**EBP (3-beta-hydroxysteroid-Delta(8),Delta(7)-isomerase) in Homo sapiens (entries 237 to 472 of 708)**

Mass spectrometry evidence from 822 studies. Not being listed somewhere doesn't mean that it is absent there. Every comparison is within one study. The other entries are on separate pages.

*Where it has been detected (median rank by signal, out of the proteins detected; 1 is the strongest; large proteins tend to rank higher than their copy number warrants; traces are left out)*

A549 cells; rank 1800 of 6400 (16 studies, middle half 1100 to 2800)
epidermis; rank 900 of 1700 (2 studies, 540 to 1300)
Caki-2 cells; rank 1300 of 3300 (1 study)
platelets; rank 1400 of 3800 (2 studies, 490 to 2200)
iPSC-derived midbrain dopaminergic neurons; rank 1800 of 6800 (2 studies, 1200 to 2500)
hepatic stellate cells; rank 1800 of 6400 (1 study)
MCF7-TR cells; rank 800 of 1300 (1 study)
H441 cells; rank 2000 of 7600 (3 studies, 1400 to 2000)
SIG-M5 cells; rank 1700 of 5800 (1 study)
RS4;11 cells; rank 1700 of 5800 (1 study)
VCaP cells; rank 1800 of 6300 (2 studies, 1400 to 2200)
3D bone model; rank 1300 of 3300 (1 study)
iPSC-derived myoblasts; rank 1700 of 5700 (1 study)
THP-1 cells; rank 1600 of 5100 (9 studies, middle half 1500 to 1800)
P12-ICHIKAWA cells; rank 1300 of 3300 (1 study)
epithelial cells; rank 1200 of 2900 (1 study)
SCC61 cells; rank 1300 of 3300 (1 study)
pancreatic β-like cell spheroids; rank 1100 of 2400 (1 study)
ascending colon; rank 1100 of 2300 (1 study)
UT-7 cells; rank 1800 of 5900 (1 study)
SNU-387 cells; rank 1800 of 6300 (2 studies, 1100 to 2600)
kidney organoids; rank 1400 of 3800 (2 studies, 980 to 1900)
MelJuso cells; rank 1400 of 3400 (1 study)
neutrophils; rank 1500 of 4000 (2 studies, 1200 to 1700)
SQ20B cells; rank 1300 of 3200 (1 study)
cortical neurons; rank 1100 of 2200 (1 study)
bone marrow; rank 1500 of 3800 (2 studies, 730 to 2200)
PEER cells; rank 1400 of 3400 (1 study)
NBL-S cells; rank 1500 of 3900 (1 study)
frontal lobe; rank 1300 of 3000 (1 study)
NCI-H1650 cells; rank 1400 of 3300 (1 study)
LNCaP cells; rank 1700 of 5000 (8 studies, middle half 790 to 2400)
DKFZ-BT66 cells; rank 1800 of 5700 (1 study)
astrocytes; rank 1600 of 4800 (2 studies, 540 to 2800)
NCI-H2030 cells; rank 1800 of 5600 (2 studies, 1400 to 2200)
HUVEC; rank 2000 of 7300 (4 studies, 1400 to 3400)
iPSC-derived midbrain progenitor cells; rank 2000 of 6700 (1 study)
SH-SY5Y cells; rank 2000 of 6800 (8 studies, middle half 1500 to 2900)
Caco-2 cells; rank 1600 of 4500 (5 studies, 220 to 3100)
lung; rank 1700 of 4700 (3 studies, 1200 to 1800)
U251 cells; rank 1800 of 5400 (3 studies, 1100 to 2600)
SUP-T1 cells; rank 1300 of 2700 (2 studies, 1100 to 1500)
HCC1937 cells; rank 1500 of 4100 (1 study)
left ventricle myocardium; rank 1300 of 2700 (1 study)
ME-1 cells; rank 1900 of 5800 (1 study)
VM-Cub-1 cells; rank 1200 of 2400 (1 study)
colon; rank 1600 of 4400 (2 studies, 550 to 2700)
UM-UC-3 cells; rank 1800 of 5200 (1 study)
HepAD38 cells; rank 1600 of 4400 (1 study)
tumor pericytes; rank 1800 of 5600 (1 study)
HCT116 cells; rank 1800 of 5400 (20 studies, middle half 1400 to 2300)
hTERT-BJ-5ta fibroblasts; rank 1200 of 2300 (1 study)
EA.hy926 cells; rank 2200 of 7900 (2 studies, 1700 to 2700)
92-1 cells; rank 1400 of 2900 (1 study)
ALL-SIL cells; rank 1400 of 3300 (1 study)
glioblastoma primary cells; rank 1400 of 3200 (1 study)
GAMG cells; rank 2100 of 7000 (2 studies, 1900 to 2300)
pluripotent stem cells; rank 1900 of 5600 (1 study)
HaCaT cells; rank 1600 of 3900 (5 studies, 580 to 2500)
intestine; rank 1200 of 2400 (2 studies, 1200 to 1300)
SK-N-BE(2) cells; rank 2100 of 6600 (2 studies, 1500 to 2600)
epidermal keratinocytes; rank 1500 of 3400 (2 studies, 610 to 2300)
umbilical vein endothelial cells; rank 1900 of 5600 (4 studies, 1100 to 2300)
bladder cancer cell lines; rank 1800 of 4900 (1 study)
A375 cells; rank 1900 of 5500 (9 studies, middle half 1200 to 2700)
HBEC3-KT cells; rank 1700 of 4600 (1 study)
meibomian gland carcinoma cells; rank 1600 of 3800 (1 study)
Caco-2 cells (Homo sapiens with Severe acute respiratory syndrome coronavirus 2); rank 1900 of 5200 (3 studies, 1900 to 3000)
olfactory bulb; rank 1500 of 3300 (1 study)
urothelial tumoroids; rank 1600 of 3800 (1 study)
dermal fibroblasts; rank 2000 of 5700 (5 studies, 1200 to 2600)
H226 cells; rank 1500 of 3100 (1 study)
EOL-1 cells; rank 2000 of 5900 (1 study)
low-density neutrophils; rank 1500 of 3200 (1 study)
pancreatic ductal adenocarcinoma cells; rank 1000 of 1400 (1 study)
AML cells; rank 2000 of 6000 (3 studies, 1600 to 2700)
A431/CCKBR cells; rank 1600 of 3500 (1 study)
OCI-AML2 cells; rank 1900 of 5200 (2 studies, 1700 to 2100)
blastocyst; rank 2000 of 5800 (1 study)
PNT1A cells; rank 2000 of 5300 (1 study)
urothelial tumor cells; rank 1600 of 3700 (1 study)
KM12 cells; rank 2200 of 6700 (1 study)
Kasumi-1 cells; rank 2000 of 5200 (2 studies, 1100 to 2800)
NCI-H838 cells; rank 1500 of 3100 (1 study)
293T cells (Homo sapiens with Severe acute respiratory syndrome coronavirus 2); rank 2400 of 7600 (1 study)
NB4 cells; rank 1900 of 4900 (2 studies, 1600 to 2200)
1411H cells; rank 1200 of 2100 (1 study)
AML blasts; rank 2100 of 5800 (2 studies, 1800 to 2400)
esophagus; rank 2100 of 5800 (3 studies, 440 to 4200)
HCCLM3 cells; rank 2100 of 5800 (1 study)
germinal vesicle oocytes; rank 2100 of 6000 (1 study)
lentoid bodies; rank 2600 of 8700 (1 study)
H4 neuroglioma cells; rank 1600 of 3500 (1 study)
KARPAS-45 cells; rank 1600 of 3400 (1 study)
myotubes; rank 1900 of 4800 (1 study)
skin; rank 1700 of 3800 (4 studies, 1000 to 2500)
KG-1a cells; rank 2200 of 6000 (1 study)
293T cells; rank 2400 of 7600 (1 study)
HPNE cells; rank 2000 of 4900 (1 study)
HPB-ALL cells; rank 1600 of 3200 (1 study)
lung adenocarcinoma cells; rank 2400 of 7100 (2 studies, 1600 to 3200)
LS1034 cells; rank 2500 of 7900 (1 study)
EBC-1 cells; rank 2000 of 5000 (2 studies, 1500 to 2600)
LOUCY cells; rank 1700 of 3600 (1 study)
MM6 cells; rank 2200 of 5900 (1 study)
right atrial appendage; rank 1800 of 3900 (1 study)
ventricular zone; rank 1500 of 2600 (1 study)
LP-1 cells; rank 2600 of 8100 (1 study)
lymphoma cell lines; rank 2800 of 9100 (1 study)
N/TERT-1 keratinocytes; rank 2400 of 6900 (1 study)
LPS141 cells; rank 2700 of 8200 (1 study)
SD-1 cells; rank 2200 of 5700 (1 study)
kidney; rank 1800 of 3900 (5 studies, 1200 to 2600)
heart; rank 1900 of 4300 (2 studies, 1500 to 2400)
A549 cells (Homo sapiens with Influenza B virus); rank 2200 of 5300 (1 study)
peripheral blood leukemia cells; rank 2200 of 5600 (3 studies, 1200 to 2500)
SK-N-BE(2) cells (Homo sapiens with Human alphaherpesvirus 3); rank 2200 of 5600 (1 study)
cardiac organoids; rank 2100 of 5000 (2 studies, 1300 to 2900)
peripheral blood mononuclear cells; rank 2300 of 5900 (2 studies, 1400 to 3200)
embryonic stem cells; rank 2600 of 7200 (5 studies, 1100 to 6200)
metastatic pancreatic ductal adenocarcinoma tumor; rank 2500 of 7000 (1 study)
brown adipocytes; rank 1700 of 3100 (1 study)
HEL92.1.7 cells; rank 2300 of 5800 (1 study)
HD-MB03 cells; rank 2000 of 4300 (2 studies, 1800 to 2200)
temporal artery; rank 2000 of 4200 (1 study)
high-grade glioma; rank 2100 of 4600 (1 study)
RERF-LC-KJ cells; rank 1800 of 3300 (1 study)
LGG275 astrocytoma cells; rank 2300 of 5300 (1 study)
BT-20 cells; rank 2400 of 6000 (2 studies, 820 to 4000)
blood; rank 1800 of 3400 (1 study)
adipocytes; rank 1900 of 3700 (2 studies, 1700 to 2100)
melanoma; rank 2700 of 7300 (3 studies, 1200 to 4900)
ACHN cells; rank 1800 of 3400 (1 study)
cortical plate; rank 1600 of 2600 (1 study)
occipital artery; rank 2000 of 4200 (1 study)
CD34+ bone marrow cells; rank 2000 of 4100 (1 study)
myocardium; rank 2400 of 6000 (1 study)
Huh7 cells (Homo sapiens with SARS coronavirus); rank 2500 of 6500 (1 study)
interventricular septum; rank 2300 of 5400 (1 study)
blood neutrophils; rank 2000 of 4000 (6 studies, 770 to 3000)
right ventricle myocardium; rank 1600 of 2600 (1 study)
HEL cells; rank 2400 of 5500 (1 study)
ChiPS4 cells; rank 2000 of 3900 (1 study)
iPS cells; rank 2700 of 7100 (2 studies, 2600 to 2900)
HFF-1 cells (Homo sapiens with Human betaherpesvirus 5); rank 2300 of 5100 (1 study)
HFF-1 cells; rank 2200 of 4700 (4 studies, 540 to 4000)
patient-derived glioblastoma cells; rank 2100 of 4100 (1 study)
HT-1080 cells; rank 2300 of 5000 (3 studies, 740 to 3400)
cholangiocytes; rank 2800 of 7500 (1 study)
NCI-H292 cells; rank 2500 of 6000 (1 study)
triple-negative breast cancer cells; rank 1600 of 2300 (1 study)
pluripotent stem cell-derived neurons; rank 2100 of 4100 (1 study)
MDA-MB-468 cells; rank 2100 of 4000 (3 studies, 810 to 2300)
vertebra bone marrow; rank 2400 of 5400 (1 study)
SK-MEL-28 cells; rank 2800 of 7000 (2 studies, 1600 to 3900)
A549 cells (Homo sapiens with Influenza A virus); rank 2500 of 5600 (3 studies, 1900 to 5400)
pancreatic cancer cell lines; rank 2000 of 3500 (1 study)
internal thoracic artery endothelial cells; rank 1800 of 3000 (1 study)
AsPC-1 cells; rank 2100 of 4000 (1 study)
thyroid gland; rank 2200 of 4100 (2 studies, 2100 to 2200)
Caki-1 cells; rank 2000 of 3400 (1 study)
OVCAR-3 cells; rank 3200 of 8700 (2 studies, 560 to 5800)
activated CD4+ T cells; rank 2000 of 3400 (1 study)
KGN cells; rank 2200 of 4100 (3 studies, 860 to 2300)
lung microvascular endothelial cells; rank 2400 of 4600 (1 study)
mesenchymal stem cells; rank 2400 of 4800 (2 studies, 660 to 4100)
glioblastoma cells; rank 2100 of 3600 (3 studies, 950 to 2700)
HFF-1 cells (Homo sapiens with Monkeypox virus); rank 1900 of 3000 (1 study)
kidney cortex; rank 2400 of 4600 (2 studies, 2000 to 2800)
ARPE-19 cells; rank 2900 of 6600 (2 studies, 530 to 5200)
colorectal tumor; rank 2300 of 4000 (3 studies, 1000 to 3800)
ECRF24 cells; rank 2100 of 3300 (1 study)
placenta barrier model; rank 3000 of 7000 (1 study)
OCI-AML5 cells; rank 2800 of 5900 (1 study)
THP-1 cells (Homo sapiens with Semliki Forest virus); rank 2500 of 4900 (1 study)
Tig120 fibroblasts; rank 2100 of 3500 (1 study)
iPSC-derived retinal pigment epithelium; rank 3200 of 7600 (1 study)
T47D cells; rank 2200 of 3800 (5 studies, 560 to 4400)
A549 cells (Homo sapiens with Human adenovirus C serotype 5); rank 2700 of 5600 (1 study)
MEG-01 cells; rank 3100 of 7300 (2 studies, 1300 to 5000)
RKO cells; rank 2800 of 5600 (6 studies, 1700 to 4900)
cerebellum; rank 2300 of 3700 (2 studies, 2200 to 2300)
dermal lymphatic endothelial cells; rank 2600 of 4600 (1 study)
craniopharyngioma; rank 2300 of 3600 (1 study)
acute myeloid leukemia cells; rank 2500 of 4300 (1 study)
OE19 cells; rank 2200 of 3200 (1 study)
C-28/I2 cells; rank 2400 of 3800 (1 study)
RPE1 cells; rank 2100 of 3000 (1 study)
bone marrow stromal stem cells; rank 2300 of 3700 (1 study)
LNCaP AI cells; rank 3200 of 6700 (1 study)
PeTa cells; rank 2400 of 3700 (1 study)
JeKo-1 cells; rank 2900 of 5500 (1 study)
ileum; rank 2400 of 3500 (1 study)
endothelial cells; rank 2600 of 4300 (1 study)
memory T cells; rank 3000 of 5500 (1 study)
OECM-1 cells; rank 3300 of 6700 (1 study)
mobilized peripheral blood CD34+ cells; rank 3700 of 8300 (1 study)
stem cell-derived cardiomyocyte aggregates; rank 2500 of 4000 (1 study)
cortical organoids; rank 2800 of 4800 (3 studies, 2100 to 3000)
EGI-1 cells; rank 3100 of 5800 (1 study)
monocyte-derived mature dendritic cells (Homo sapiens with Human alphaherpesvirus 2); rank 2500 of 3900 (1 study)
skin-derived mast cells; rank 2600 of 4100 (1 study)
A375R cells; rank 3100 of 5600 (1 study)
colon mucosa; rank 2700 of 4200 (1 study)
ovarian tumor; rank 3500 of 7300 (3 studies, 1400 to 3900)
Flp-In 293 cells; rank 3700 of 7700 (1 study)
cerebral cortex; rank 2600 of 3700 (1 study)
ERα-CALUX cells; rank 2900 of 4700 (1 study)
KM12L4a cells; rank 3200 of 5600 (1 study)
naive T cells; rank 3100 of 5400 (1 study)
gingival fibroblasts (Homo sapiens with Human alphaherpesvirus 1); rank 3100 of 5200 (1 study)
astrocytes (Homo sapiens with Human immunodeficiency virus 1 with Severe acute respiratory syndrome coronavirus 2); rank 3200 of 5600 (1 study)
SU.86.86 cells; rank 3800 of 7900 (1 study)
intermediate monocytes; rank 2800 of 4100 (1 study)
monocyte-derived mature dendritic cells; rank 2700 of 3900 (1 study)
KBM-7 cells; rank 3800 of 7500 (1 study)
stem cell-derived islets; rank 3000 of 4700 (1 study)
GP2d cells; rank 3600 of 6700 (1 study)
foreskin fibroblasts; rank 3400 of 6000 (2 studies, 1000 to 5800)
astrocytes (Homo sapiens with Severe acute respiratory syndrome coronavirus 2); rank 3300 of 5600 (1 study)
nasal epithelium ALI culture (Homo sapiens with Severe acute respiratory syndrome coronavirus 2); rank 2900 of 4300 (1 study)
nasal epithelium ALI culture; rank 2900 of 4300 (1 study)
heart left ventricle; rank 3400 of 5500 (1 study)
COR-L24 cells; rank 4200 of 8500 (1 study)
pelvis bone marrow; rank 3400 of 5500 (1 study)
gastric cancer cell lines; rank 4000 of 7500 (1 study)
HPAC cells; rank 3600 of 6100 (1 study)
leukemic stem/progenitor cells; rank 4100 of 7800 (1 study)
DKFZ-BT40 cells; rank 3500 of 5600 (1 study)
osteoblasts; rank 4000 of 7100 (1 study)
bone marrow mesenchymal stem cells; rank 4000 of 7100 (1 study)
BJ-5ta cells; rank 3800 of 6400 (1 study)
OCI-AML3 cells; rank 3500 of 5200 (2 studies, 2900 to 4000)
TIG-3 cells; rank 3900 of 6700 (1 study)
KYSE-270 cells; rank 4400 of 8300 (1 study)
osteosarcoma cells; rank 4100 of 7100 (1 study)